## Trypanosoma cruzi TCDM_03483 (Flagellum targeting protein kharon1) [V5B3K7]

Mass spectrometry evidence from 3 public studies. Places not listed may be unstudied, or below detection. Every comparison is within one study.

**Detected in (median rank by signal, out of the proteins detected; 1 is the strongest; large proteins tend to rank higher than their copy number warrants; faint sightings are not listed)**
cultured cells (Trypanosoma cruzi with Rattus norvegicus) [no. 39 of 3100 (1 study)]
cultured cells [no. 86 of 3200 (3 studies, 24 to 130)]
cultured cells [no. 310 of 1900 (1 study)]

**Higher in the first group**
metacyclic trypomastigotes vs epimastigotes, in Trypanosoma cruzi Sylvio X10 metacyclic trypomastigotes purified from culture vs Trypanosoma cruzi Sylvio X10 epimastigotes from axenic culture: 1.7× (n=4)
amastigotes vs epimastigotes, in Trypanosoma cruzi Sylvio X10 amastigotes purified from infected H9-C2 cardiomyocyte cultures vs Trypanosoma cruzi Sylvio X10 epimastigotes from axenic culture: 1.5× (n=4)
cell-derived trypomastigotes vs epimastigotes, in Trypanosoma cruzi Sylvio X10 cell culture-derived trypomastigotes from infected H9-C2 cardiomyocyte cultures vs Trypanosoma cruzi Sylvio X10 epimastigotes from axenic culture: 1.3× (n=4)